== ZMO1963 Citrate synthase in Zymomonas mobilis ==

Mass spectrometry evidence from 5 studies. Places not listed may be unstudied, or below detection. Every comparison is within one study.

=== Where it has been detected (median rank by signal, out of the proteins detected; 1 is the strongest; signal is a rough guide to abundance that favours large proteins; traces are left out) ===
  cultured cells [no. 340 of 1500 (5 studies, 230 to 530)]

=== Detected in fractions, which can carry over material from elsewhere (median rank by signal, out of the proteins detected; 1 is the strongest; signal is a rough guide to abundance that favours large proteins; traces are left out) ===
  cultured cells, culture medium [no. 340 of 1200 (1 study)]

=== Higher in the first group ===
  50% hydrolysate vs minimal medium [Zymomonas mobilis ZM4 cultures grown anaerobically]: 2.2x (n=3)
  100% hydrolysate vs minimal medium [Zymomonas mobilis ZM4 cultures grown anaerobically]: 2.9x (n=3)

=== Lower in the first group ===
  cellobiose-adapted growth vs glucose growth [cell pellets of Zymomonas mobilis ZM4 expressing Caulobacter crescentus glycosyl hydrolase GH3]: 2.3x (n=3)
  cellobiose-adapted growth vs glucose growth [extracellular fraction (culture supernatant) of Zymomonas mobilis ZM4 expressing Caulobacter crescentus glycosyl hydrolase GH3]: 3.1x (n=3)
  sucrose-adapted growth vs glucose growth [extracellular fraction (culture supernatant) of Zymomonas mobilis ZM4 expressing Caulobacter crescentus glycosyl hydrolase GH3]: 2.9x (n=3)